Mus musculus Atp11a (Phospholipid-transporting ATPase IH)

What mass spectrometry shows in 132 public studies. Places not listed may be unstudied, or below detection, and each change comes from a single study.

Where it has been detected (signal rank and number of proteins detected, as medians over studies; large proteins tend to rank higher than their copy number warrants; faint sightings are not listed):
• podocytes [rank 590 of 7400 (1 study)]
• alveolar type 2 cells [rank 580 of 3700 (1 study)]
• kidney [rank 1000 of 5100 (24 studies, middle half 710 to 1400)]
• kidney tubules [rank 1300 of 6100 (2 studies, 1200 to 1400)]
• kidney glomerulus [rank 1700 of 8800 (1 study)]
• hepatocytes [rank 2000 of 7700 (2 studies, 1200 to 2800)]
• lung [rank 2000 of 5800 (15 studies, middle half 1600 to 2600)]
• kidney cortex [rank 1100 of 1700 (1 study)]
• urine [rank 1200 of 2000 (1 study)]
• glomeruli [rank 2700 of 9700 (1 study)]
• sperm [rank 1800 of 4600 (2 studies, 1600 to 2100)]
• B16 cells [rank 2600 of 5600 (1 study)]
• lung fibroblasts [rank 2900 of 7100 (1 study)]
• forebrain [rank 3100 of 7600 (1 study)]
• brain endothelial cells [rank 2500 of 4900 (4 studies, 950 to 3700)]
• cardiomyocytes [rank 2800 of 5800 (2 studies)]
• heart [rank 2500 of 4400 (5 studies, 690 to 3900)]
• cortical astrocytes [rank 3000 of 6500 (1 study)]
• colon epithelial cells [rank 2600 of 4700 (1 study)]
• lung tumor [rank 2800 of 5500 (1 study)]
• naive CD4+ T cells [rank 2500 of 4500 (1 study)]
• pericytes [rank 2700 of 5000 (1 study)]
• embryonic fibroblasts [rank 3200 of 6800 (11 studies, middle half 2500 to 4100)]
• mini-oocytes [rank 3100 of 6000 (1 study)]
• glomerulus [rank 2600 of 4200 (3 studies, 2500 to 3500)]
• spinal cord macrophages [rank 3800 of 8400 (1 study)]
• full-grown oocytes [rank 2800 of 4200 (1 study)]
• heart left ventricle [rank 3200 of 5100 (1 study)]
• cancer-associated fibroblasts [rank 3300 of 5500 (1 study)]
• dentate gyrus [rank 3100 of 4700 (1 study)]
• bone marrow-derived macrophages [rank 4000 of 7800 (3 studies, 3300 to 4200)]
• hippocampal neurons [rank 3900 of 7300 (2 studies, 3500 to 4300)]
• NIH-3T3 cells [rank 3600 of 6200 (2 studies, 3500 to 3800)]
• retina [rank 3900 of 7300 (1 study)]
• left atrium [rank 3400 of 5300 (2 studies, 3300 to 3500)]
• ML-1 cells [rank 3900 of 7000 (1 study)]
• Hepa 1-6 cells [rank 4200 of 7800 (1 study)]
• thoracic aorta [rank 4200 of 7900 (1 study)]
• colon [rank 4600 of 9400 (2 studies, 4400 to 4900)]
• LM3 cells [rank 3700 of 5800 (1 study)]
• hippocampus [rank 4000 of 6800 (2 studies, 2900 to 5100)]
• tenocytes [rank 3800 of 6200 (1 study)]
• liver sinusoidal endothelial cells [rank 3900 of 6500 (1 study)]
• striatum [rank 4400 of 8300 (2 studies, 4200 to 4700)]
• brain [rank 4400 of 8000 (4 studies, 2600 to 5200)]
• B16-F10 cells [rank 4200 of 7400 (1 study)]
• dorsal root ganglion [rank 4600 of 8800 (2 studies, 3800 to 5500)]
• right atrium [rank 3700 of 5500 (2 studies, 3700 to 3800)]
• round spermatids [rank 4300 of 7000 (1 study)]
• visceral adipose tissue [rank 5000 of 8700 (1 study)]
• hepatoma cells [rank 5000 of 8600 (1 study)]
• subcutaneous adipose tissue [rank 5200 of 8700 (1 study)]
• cultured microglia [rank 4700 of 7000 (1 study)]
• cerebral cortex [rank 5300 of 8600 (1 study)]
• thymus [rank 5200 of 8000 (1 study)]
• CD8+ T cells [rank 5200 of 7700 (1 study)]

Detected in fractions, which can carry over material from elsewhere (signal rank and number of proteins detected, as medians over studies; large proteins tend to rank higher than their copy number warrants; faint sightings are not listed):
• kidney, integral membranes [rank 31 of 1700 (1 study)]
• lung, integral membranes [rank 240 of 2200 (1 study)]
• lung, extracellular vesicles [rank 340 of 2600 (1 study)]
• kidney, extracted fraction [rank 340 of 2300 (1 study)]
• B16-F1 cells, extracellular vesicles [rank 300 of 1500 (1 study)]
• brain endothelial cells, extracellular vesicles [rank 610 of 4900 (1 study)]
• urinary bladder, integral membranes [rank 380 of 1800 (1 study)]
• B16-F10 cells, extracellular vesicles [rank 390 of 1400 (2 studies, 370 to 400)]
• B16-F1R2 cells, extracellular vesicles [rank 420 of 1500 (1 study)]

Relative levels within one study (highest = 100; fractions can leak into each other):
• kidney 100, brain 11, liver 10
• kidney 100, lung 55
• kidney 100, liver 23, brain 17
• kidney 100, lung 45, stomach 19, brain 18, down to large intestine 14
• fractions of 4T1 cells: blebbisomes 100, motile vesicles 87, large extracellular vesicles 68, 2800 g pellet 63, down to small extracellular vesicles 37

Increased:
• primary CD4+ T cells from mice transduced with an empty vector; CD3/CD28 activation for 24 h vs non-stimulated, empty vector: 1.8× (n=4)
• primary CD4+ T cells from mice transduced with an empty vector; CD3/CD28 activation for 48 h vs non-stimulated, empty vector: 2.2× (n=4)
• mouse EPP2 pancreatic cancer cells with doxycycline-induced Cas9; Ctu1 knockout vs control, both with 50 nM rapamycin: 1.7× (n=5)
• mouse EPP2 pancreatic cancer cells with doxycycline-induced Cas9; Elp3 knockout vs control, both with 50 nM rapamycin: 1.9× (n=5)
• mouse EPP2 pancreatic cancer cells with doxycycline-induced Cas9; 50 nM rapamycin (40 h) vs DMSO in Elp3 knockout cells: 1.8× (n=5)
• kidney of C57BL/6J mice; 4 weeks vs 1 week of age: 2.9× (n=10)
• livers of adult female mice after 24 h fasting; hepatocyte Tsc1 knockout vs wild type: 1.4× (n=4)
• livers of adult female mice after 24 h fasting; hepatocyte Tsc1 knockout with RagA GTP vs wild type: 2.3× (n=4)
• peptidisc membrane protein library from liver of mice; high-fat diet with ethanol in drinking water vs untreated: 2.5× (n=3)
• liver of adult male CD2F1 mice; C26 tumour-bearing cachexia vs PBS control, both vehicle-treated: quantified only in cachexia vehicle (n=4)
• cultured primary mouse mast cells; IgE and IL-4 vs untreated: 1.6× (n=4)
• oocyte-like cells (mini-oocytes) induced in culture from mouse embryonic stem cells vs fully grown oocytes collected from ovaries of mice; 8F mini-oocytes (day 21) vs in vivo fully grown oocytes: 3.3× (n=3)
• pancreatic islets of female mice; beta-cell Vps41 knockout vs floxed control: 3× (n=3)
• sorted male germ cells from mouse testis; zygotene vs leptotene spermatocytes: 5.3× (n=3)
• sorted male germ cells from mouse testis; early pachytene vs zygotene spermatocytes: 2.9× (n=3)

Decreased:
• cultured mouse keratinocytes co-cultured with dermal fibroblasts; Foxn1 overexpression vs GFP control, both in hypoxia: 1.8×
• kidney of adult mice; unilateral ureteral obstruction vs sham operation: 21× (n=5)

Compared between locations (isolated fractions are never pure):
• extracellular vesicles from mouse 4T1 breast cancer cells; MoVes vs small EVs: 2.6× higher (n=3)
• Mus musculus; cranial vs spinal motor neurons, both untreated at 0 h: 1.8× higher (n=2)
• Mus musculus; kidney vs brain: 9.1× higher (n=2)
• Mus musculus; kidney vs brain: 5.9× higher (n=2)
• Mus musculus nuclear extract; kidney vs liver, ZT7: quantified only in Kidney ZT7 (n=3)
• Mus musculus nuclear extract; kidney vs liver, ZT10: quantified only in Kidney ZT10 (n=3)
• heart tissue of mice; left atrium vs left ventricle: 2× higher (n=3)
• Mus musculus; liver vs brain: 1.4× higher (n=2)
• Mus musculus; lung vs kidney: 2.1× lower (n=3)
• Mus musculus nuclear extract; lung vs liver, ZT7: quantified only in Lung ZT7 (n=3)
• Mus musculus nuclear extract; lung vs liver, ZT10: quantified only in Lung ZT10 (n=3)